**Sus scrofa Pro-interleukin-16 (IL16) [A0A288CFU1]**

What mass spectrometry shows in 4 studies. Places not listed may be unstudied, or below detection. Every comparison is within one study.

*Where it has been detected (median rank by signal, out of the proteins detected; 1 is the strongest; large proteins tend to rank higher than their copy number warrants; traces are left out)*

- peripheral blood mononuclear cells; #270 of 2800 (1 study)
- airway leukocytes; #890 of 2400 (1 study)
- lung; #1400 of 4600 (1 study)
- lung; #2600 of 6100 (1 study)